Title: Neurospora crassa NCU05387 (Hydrolase)

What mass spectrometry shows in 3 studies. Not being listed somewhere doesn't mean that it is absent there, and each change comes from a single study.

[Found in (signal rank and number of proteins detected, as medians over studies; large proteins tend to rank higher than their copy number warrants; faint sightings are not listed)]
- mycelium: rank 730 of 3600 (1 study)
- cultured cells: rank 840 of 3200 (2 studies, 750 to 930)
- conidia: rank 1700 of 3600 (1 study)